## nusG Transcription termination/antitermination protein NusG in Mycolicibacterium smegmatis [A0QS44]

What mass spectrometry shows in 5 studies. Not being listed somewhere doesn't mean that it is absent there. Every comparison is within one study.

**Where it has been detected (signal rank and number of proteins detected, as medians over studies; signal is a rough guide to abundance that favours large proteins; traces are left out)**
cultured cells [no. 130 of 3200 (4 studies, 45 to 450)]

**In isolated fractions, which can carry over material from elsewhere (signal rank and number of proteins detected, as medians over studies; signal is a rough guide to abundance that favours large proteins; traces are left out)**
cultured cells, ribosomes [no. 170 of 3100 (1 study)]
cultured cells, soluble fraction [no. 320 of 1600 (1 study)]